**Tb927.6.630, hypothetical protein, conserved in Trypanosoma brucei**

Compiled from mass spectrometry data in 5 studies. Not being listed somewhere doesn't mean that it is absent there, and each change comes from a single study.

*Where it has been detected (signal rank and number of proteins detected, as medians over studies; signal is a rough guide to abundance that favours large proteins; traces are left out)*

- bloodstream form	no. 200 of 3900 (1 study)
- cultured cells	no. 1000 of 3700 (3 studies, 320 to 1500)

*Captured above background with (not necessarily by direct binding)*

- eYFP-MVP1 pull-down vs untagged parental control, Triton X-100 low salt, in anti-GFP pull-downs from procyclic-form Trypanosoma brucei brucei cells: quantified only in eYFP-MVP1 (n=3)